Chorionic somatomammotropin hormone 2 (CSH2) in Homo sapiens

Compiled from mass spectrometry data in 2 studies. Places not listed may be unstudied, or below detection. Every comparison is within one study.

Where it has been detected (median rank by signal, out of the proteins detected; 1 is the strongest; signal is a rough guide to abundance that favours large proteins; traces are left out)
• placental villi (Homo sapiens with Zika virus) [no. 170 of 3200 (1 study)]
• placental villi [no. 200 of 3200 (1 study)]

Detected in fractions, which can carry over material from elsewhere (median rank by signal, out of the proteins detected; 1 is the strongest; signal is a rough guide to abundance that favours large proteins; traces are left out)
• saliva, extracellular vesicles [no. 340 of 1100 (1 study)]